Title: pdlim5b PDZ and LIM domain 5b in Danio rerio

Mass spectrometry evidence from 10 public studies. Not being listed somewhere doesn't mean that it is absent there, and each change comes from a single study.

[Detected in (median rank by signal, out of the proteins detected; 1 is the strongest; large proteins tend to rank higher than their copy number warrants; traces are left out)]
- ventricle	#170 of 5000 (1 study)
- atrium	#220 of 5300 (1 study)
- heart atrium	#190 of 830 (1 study)
- heart	#230 of 1200 (1 study)
- PAC2 cells	#800 of 6400 (1 study)
- heart ventricle	#240 of 440 (1 study)
- sperm	#1500 of 4700 (1 study)
- endothelial cells	#1100 of 2000 (1 study)
- larval trunk	#2400 of 5700 (1 study)
- larva	#3200 of 6000 (1 study)
- liver	#3500 of 5200 (1 study)

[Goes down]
- day 14 (stationary phase) vs day 8 (exponential phase) [zebrafish PAC2 embryonic cell line cultured cells]: 1.5x (n=4)
- day 28 (late stationary phase) vs day 4 (early exponential phase) [zebrafish PAC2 embryonic cell line cultured cells]: 3.2x (n=3)
- day 18 (early stationary phase) vs day 7 (mid-exponential phase) [zebrafish PAC2 embryonic cell line cultured cells]: 1.5x (n=3)